== Neurospora crassa NCU06578 KapG protein ==

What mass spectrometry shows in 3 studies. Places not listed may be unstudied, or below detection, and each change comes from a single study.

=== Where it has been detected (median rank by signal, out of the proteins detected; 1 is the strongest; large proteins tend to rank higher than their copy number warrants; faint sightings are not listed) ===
  mycelium; no. 360 of 3600 (1 study)
  conidia; no. 420 of 3600 (1 study)
  cultured cells; no. 840 of 3200 (2 studies, 580 to 1100)